Title: Dmac2l (ATP synthase subunit s, mitochondrial) in Mus musculus

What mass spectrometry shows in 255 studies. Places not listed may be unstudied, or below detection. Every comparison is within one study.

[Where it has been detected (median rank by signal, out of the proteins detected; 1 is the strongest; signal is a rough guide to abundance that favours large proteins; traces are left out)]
splenic red pulp macrophages | rank 670 of 6400 (1 study)
sperm | rank 600 of 4200 (3 studies, 530 to 1600)
right ventricle | rank 1100 of 4800 (4 studies, 780 to 1400)
cardiomyocytes | rank 980 of 3900 (2 studies, 790 to 1200)
primary neurons | rank 1700 of 9200 (1 study)
heart left ventricle | rank 1200 of 4600 (4 studies, 1000 to 2600)
left ventricle | rank 1200 of 4800 (5 studies, 790 to 1500)
muscle-tendon junction | rank 1100 of 3400 (1 study)
nucleus accumbens | rank 1500 of 5400 (1 study)
heart | rank 1300 of 4100 (27 studies, middle half 1200 to 1600)
heart infarct border zone | rank 1300 of 2900 (1 study)
midbrain | rank 1700 of 5100 (1 study)
hypothalamus | rank 2000 of 6300 (5 studies, 1900 to 3100)
fetal liver HSPCs | rank 1600 of 3800 (1 study)
brown adipose tissue | rank 1700 of 4700 (7 studies, 390 to 2300)
hippocampal neurons | rank 2200 of 7300 (2 studies, 1100 to 3300)
astrocytes | rank 2100 of 6800 (2 studies, 1700 to 2600)
cerebellum | rank 2000 of 6000 (5 studies, 1600 to 2900)
left atrium | rank 1900 of 5300 (2 studies, 1800 to 2000)
soleus muscle | rank 1900 of 4900 (4 studies, 1600 to 2300)
right atrium | rank 2000 of 5500 (2 studies)
quadriceps muscle | rank 1800 of 4200 (2 studies, 900 to 2700)
colon epithelium (Mus musculus with Citrobacter rodentium) | rank 2200 of 6300 (1 study)
gastric epithelial cells | rank 1900 of 4400 (1 study)
tendon | rank 1700 of 3600 (1 study)
skeletal muscle | rank 1800 of 3800 (7 studies, 850 to 4000)
cortex | rank 2400 of 6700 (1 study)
hippocampal CA pyramidal cell layer | rank 1800 of 3800 (1 study)
pancreatic islets | rank 2800 of 8400 (3 studies, 2000 to 3700)
tibialis anterior muscle | rank 1700 of 2800 (1 study)
round spermatids | rank 2500 of 6100 (2 studies, 2200 to 2800)
kidney | rank 2600 of 6300 (14 studies, middle half 2400 to 3200)
spinal cord | rank 2400 of 5400 (2 studies, 1900 to 2900)
hippocampus | rank 2500 of 5800 (17 studies, middle half 2300 to 3100)
diaphragm | rank 2700 of 6100 (1 study)
brain | rank 2600 of 5800 (30 studies, middle half 2300 to 3200)
kidney tubules | rank 2700 of 6100 (2 studies, 2200 to 3200)
gastrocnemius muscle | rank 2200 of 4100 (3 studies, 1700 to 2300)
striatum | rank 2900 of 6700 (4 studies, 1900 to 4700)
brain endothelial cells | rank 2700 of 5500 (3 studies, 1900 to 3600)
thalamus | rank 3400 of 8800 (1 study)
forebrain | rank 3200 of 7600 (1 study)
ventral tegmental area | rank 2100 of 3200 (1 study)
cerebral cortex | rank 3000 of 6600 (9 studies, middle half 2200 to 3900)
prefrontal cortex | rank 3000 of 6200 (3 studies, 2600 to 3400)
MIN6 cells | rank 3500 of 8300 (1 study)
glomerulus | rank 3000 of 6200 (2 studies, 1900 to 4100)
adipose tissue | rank 3100 of 6500 (1 study)
retina | rank 3100 of 6100 (5 studies, 2600 to 5100)
muscle | rank 2300 of 3500 (1 study)
anterior presomitic mesoderm | rank 3600 of 7500 (1 study)
dorsal root ganglion | rank 3600 of 7900 (3 studies, 3200 to 4200)
cortical neurons | rank 3300 of 6000 (3 studies, 3200 to 4600)
subcutaneous adipose tissue | rank 3900 of 8700 (1 study)
cultured hippocampal neurons | rank 2800 of 4400 (1 study)
testis | rank 3700 of 7200 (5 studies, 760 to 5800)
visceral adipose tissue | rank 4100 of 8700 (1 study)
primary hepatocytes | rank 3100 of 4900 (2 studies, 2900 to 3300)
hepatocytes | rank 3700 of 7100 (2 studies, 2800 to 4600)
stomach | rank 3900 of 7700 (3 studies, 3800 to 4500)
liver | rank 3500 of 6200 (39 studies, middle half 3100 to 3900)
LLC cells | rank 3300 of 5500 (1 study)
microglia | rank 3700 of 6700 (4 studies, 3400 to 4100)
mIMCD3 cells | rank 3400 of 5400 (1 study)
spinal cord stem cell cultures | rank 3200 of 4900 (1 study)
somites | rank 4100 of 7500 (1 study)
lung tumor | rank 3500 of 5500 (1 study)
embryonic fibroblasts | rank 4400 of 8800 (3 studies, 4300 to 5700)
lung | rank 4200 of 7900 (3 studies, 1800 to 4300)
E0771 cells | rank 3800 of 6000 (1 study)
posterior presomitic mesoderm | rank 4200 of 7400 (1 study)
pancreas | rank 4200 of 7400 (2 studies, 4200 to 4300)
B cells | rank 4300 of 7500 (1 study)
ML-1 cells | rank 4200 of 7000 (1 study)
spermatocytes | rank 4300 of 7000 (1 study)
large intestine | rank 4400 of 7300 (1 study)
intestine | rank 4600 of 7800 (2 studies, 3800 to 5400)
sciatic nerve | rank 4300 of 6800 (2 studies, 3700 to 4900)
epididymal white adipose tissue | rank 4300 of 6700 (2 studies, 3500 to 5100)
colon epithelial cells | rank 4300 of 6800 (3 studies, 2200 to 4600)
spleen | rank 4900 of 8100 (2 studies, 4800 to 5000)
IMG microglial cells | rank 4700 of 7300 (1 study)
C2C12 cells | rank 4700 of 7200 (1 study)
gonadal adipose tissue | rank 4400 of 6400 (1 study)
intestinal epithelial cells | rank 4800 of 7300 (1 study)
ovary | rank 4700 of 6900 (2 studies, 4000 to 5400)
gonadal white adipocytes | rank 5000 of 7600 (1 study)
BV-2 cells | rank 5100 of 8100 (1 study)
colon | rank 5600 of 9400 (2 studies, 5100 to 6100)
lung fibroblasts | rank 4900 of 7100 (1 study)
Hepa 1-6 cells | rank 5400 of 7800 (1 study)
glomeruli | rank 6400 of 9700 (1 study)

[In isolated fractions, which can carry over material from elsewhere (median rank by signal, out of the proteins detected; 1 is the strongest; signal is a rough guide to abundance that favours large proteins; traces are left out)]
heart, mitochondria | rank 310 of 3000 (1 study)
hippocampus, P2 membrane fraction | rank 680 of 2900 (1 study)
hippocampus, synaptosomes | rank 2200 of 8100 (1 study)
cerebral cortex, synaptosomes | rank 2300 of 8100 (1 study)
bone marrow, membranes | rank 2600 of 8900 (1 study)

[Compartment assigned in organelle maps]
mitochondrion | kidney, liver, tibialis anterior muscle

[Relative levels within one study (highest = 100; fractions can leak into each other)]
left ventricle 100, right ventricle 90, left atrium 43, right atrium 39
skeletal muscle 100, muscle-tendon junction 79, tendon 39
heart 100, brain 57, kidney 33, stomach 27, down to bone marrow 9
dorsal spinal cord 100, dorsal root ganglion 50, sciatic nerve 45
fractions of 4T1 cells: blebbisomes 100, motile vesicles 50, 2800 g pellet 31, large extracellular vesicles 16

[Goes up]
4 weeks vs 1 week of age, in brain of C57BL/6J mice: 1.8-fold (n=9)
Mterf4 knockout vs control, in Percoll-purified mitochondria from hearts of mice: 1.8-fold (n=4)
4 weeks vs 1 week of age, in kidney of C57BL/6J mice: 1.6-fold (n=10)
IMT vs vehicle, both on a chow diet, in ultrapure mitochondria isolated from liver of adult male C57BL/6N mice on a chow diet: 1.9-fold (n=3)
IMT vs vehicle, both on a high-fat diet, in ultrapure mitochondria isolated from liver of adult male C57BL/6N mice on a high-fat diet: 1.7-fold (n=3)
liver-specific Lonp1 knockout vs wild type, in liver of mice: 2.4-fold (n=3)
hepatocyte-specific Atg7 knockout vs control, in cytoplasmic fraction of livers from 3-month-old C57BL/6 mice: 1.6-fold
Lrrc58 knockdown vs scramble shRNA, in liver of adult male C57BL/6J mice: 1.3-fold (n=7)
24 h 2D culture of primary hepatocytes vs whole liver, in primary hepatocytes isolated from liver of adult male C57BL/6NTac mice and 2D-cultured vs liver of adult male C57BL/6NTac mice: quantified only in Cultured 24 h (n=8)
zygotene vs leptotene spermatocytes, in sorted male germ cells from mouse testis: 1.9-fold (n=3)
cold (5 °C) vs thermoneutral (30 °C), 3 weeks, in subcutaneous white adipose tissue of male C57BL/6J mice: 2-fold (n=5)

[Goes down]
anti-CD40 (40 h) vs naive, in B cells purified from lymph nodes of adult C57BL/6 mice: 3.1-fold (n=3)
anti-IgM (40 h) vs naive, in B cells purified from lymph nodes of adult C57BL/6 mice: 2.9-fold (n=3)
anti-IgM + anti-CD40 (40 h) vs naive, in B cells purified from lymph nodes of adult C57BL/6 mice: 3.1-fold (n=3)
anti-IgM + anti-CD40 + IL-4 (40 h) vs naive, in B cells purified from lymph nodes of adult C57BL/6 mice: 2.3-fold (n=3)
anti-IgM + IL-4 (40 h) vs naive, in B cells purified from lymph nodes of adult C57BL/6 mice: 3-fold (n=3)
Compound 27 Elovl1 inhibitor (7 days) vs vehicle, in membrane fraction of bone marrow cells from INR leukemic mice co-cultured with bone marrow endothelial cells: 1.7-fold (n=3)
cold (6 °C) for 7 days vs thermoneutrality (30 °C), in crude mitochondrial fraction from brown adipose tissue of adult mice: quantified only in thermoneutral (n=3)
DSS colitis day 10 vs healthy, in decellularized extracellular matrix of colon from mice: 2-fold (n=5)
DSS colitis day 80 vs healthy, in decellularized extracellular matrix of colon from mice: 2-fold (n=5)
wild-type C. rodentium-attached cells (6 dpi) vs uninfected, in EpCAM+ colonic epithelial cells sorted from distal colon of C57BL/6 mice: 1.4-fold (n=3)
Usp30 knockout vs wild type, IL-2 maintained, in in vitro activated cytotoxic T lymphocytes from mouse, maintained in IL-2: quantified only in WT IL-2 (n=4)
Bud23 knockout (Mck-Cre) vs Cre-negative littermate control, in hearts of 26-day-old Bud23 fl/fl mice: 1.5-fold (n=3)
heterozygous Chchd10 mutant knock-in vs wild type, in heart tissue of mice: 1.7-fold (n=4)
AAV wild-type Rbm20 vs PBS, in wild-type mice, in hearts of mice: 1.4-fold (n=4)
Rbm20-R636Q homozygous (DCM) vs wild type, both given PBS, in hearts of mice: 1.6-fold (n=4)
CMTR1 conditional knockout (Emx1-Cre) vs wild type, in hippocampus of 10-week-old male mice: 1.5-fold (n=4)
high-fat diet-induced obesity vs chow-fed control, in inguinal white adipose tissue of adult male C57BL/6J mice: quantified only in chow control (n=5)
wild-type Citrobacter rodentium infection vs uninfected, in intestinal epithelial cells isolated from the colon of mice: 1.8-fold (n=2)
treated vs untreated, in proximal colon of mice: 1.7-fold (n=8)
Pkp2 conditional knockout vs control, in right ventricle of mice: 1.5-fold (n=5)
Tmem232 knockout vs wild type, in sperm from the cauda epididymis of 8-week-old male mice: 1.8-fold (n=3)

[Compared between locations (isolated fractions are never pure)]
isolated brain endothelial cells vs full brain tissue, in Mus musculus: 1.7-fold lower (n=4)
dorsal spinal cord vs dorsal root ganglia, in Mus musculus: 2-fold higher (n=6)
kidney vs liver, ZT4, in Mus musculus nuclear extract: 2-fold higher (n=3)
kidney vs liver, ZT7, in Mus musculus nuclear extract: 2.1-fold higher (n=3)
left atrium vs left ventricle, in heart tissue of mice: 2.1-fold lower (n=3)
liver vs brain, in Mus musculus: 1.5-fold lower (n=2)
lung vs kidney, in Mus musculus: 1.6-fold lower (n=3)
right atrium vs right ventricle, in heart tissue of mice: 2.3-fold lower (n=3)
tendon vs central muscle, in soleus muscle of mice, dissected into parts: 2.8-fold lower (n=4)